**Aedes aegypti Heat shock cognate 70 (110678734)**

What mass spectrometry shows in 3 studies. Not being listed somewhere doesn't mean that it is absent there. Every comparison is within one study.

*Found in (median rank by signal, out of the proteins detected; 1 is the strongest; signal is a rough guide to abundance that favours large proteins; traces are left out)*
  testis (Aedes aegypti with Wolbachia pipientis) | no. 7 of 2400 (1 study)
  embryo (Aedes aegypti with Wolbachia pipientis) | no. 8 of 1000 (1 study)
  larva | no. 50 of 860 (1 study)
  adult female | no. 96 of 450 (1 study)

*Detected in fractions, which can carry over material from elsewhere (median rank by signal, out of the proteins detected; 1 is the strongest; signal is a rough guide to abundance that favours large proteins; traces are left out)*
  ovarian follicle, eggshell | no. 39 of 220 (1 study)